== Amino acids and cationic metabolites in gastrocnemius muscle of wild-type rabbits on a high-fat diet ==

Wild-type rabbits were kept on a high-fat diet for 16 weeks, fasted overnight and killed at about 40 weeks old, and their gastrocnemius muscle was frozen immediately. Polar extracts were analysed by capillary electrophoresis time-of-flight mass spectrometry, which detects amino acids, amines, carnitines and nucleosides, among other compounds.

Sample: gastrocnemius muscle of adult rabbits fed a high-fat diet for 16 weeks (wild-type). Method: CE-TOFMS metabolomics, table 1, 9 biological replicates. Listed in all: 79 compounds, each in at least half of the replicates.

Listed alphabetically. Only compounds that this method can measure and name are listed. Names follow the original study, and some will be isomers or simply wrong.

2-Aminobutyric acid; 3-Dehydroxycarnitine; 3-Guanidinopropanoic acid; 3-Methylhistidine; Adenine; Alanine; Anserine; Arginine; Argininosuccinic acid; Asparagine; Aspartic acid; beta-Alanine; Betaine; CAR 2:0; CAR 4:0; CAR 8:0; Carnitine; Carnosine; Choline; Citrulline.
Creatine; Creatinine; Cystathionine; Cytidine; Dimethylarginine: detected in 8 of 9; Ethanolamine; GABA; Glucosamine: detected in 6 of 9; Glutamic acid; Glutamine; Glutathione; Glutathione disulfide; Gly-Asp; Gly-Gly; Glycerol; Glycerophosphocholine; Glycine; Guanidoacetic acid; Guanosine; Histidine.
Homoserine: detected in 8 of 9; Hydroxyproline; Hypotaurine; Hypoxanthine; Inosine; Isoleucine; Kynurenine; Leucine; Lysine; Methionine; Methylimidazoleacetic acid; N6,N6,N6-Trimethyllysine; N6-Methyllysine; Nicotinamide; Ornithine; Phenylalanine; Phosphocholine; Pipecolic acid: detected in 8 of 9; Proline; Putrescine: detected in 8 of 9.
Pyridoxamine 5'-phosphate; S-Adenosylmethionine; S-Lactoylglutathione; S-Methylcysteine; Saccharopine; Sarcosine; SDMA; Serine; Spermidine; Spermine; Stachydrine; Taurine; Threonine; Trimethylamine N-oxide; Tryptophan; Tyrosine; Urea; Uridine; Valine.

Muscle-typical compounds are detected, including creatine, creatinine, carnosine, anserine, taurine and carnitine with its short-chain acyl esters. Stachydrine is most likely of dietary origin.